# Cavia porcellus NUDT3, Nudix hydrolase domain-containing protein

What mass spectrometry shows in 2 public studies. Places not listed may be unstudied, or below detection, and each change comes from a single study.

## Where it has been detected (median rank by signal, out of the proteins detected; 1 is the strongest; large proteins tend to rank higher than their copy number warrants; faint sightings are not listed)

- retina	rank 2600 of 6600 (1 study)
- choroid	rank 2700 of 6700 (1 study)
- sclera	rank 2900 of 6100 (1 study)

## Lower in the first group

- aortic constriction plus isoproterenol heart failure vs sham control — left ventricle free wall of guinea pig hearts — 1.4× (n=4)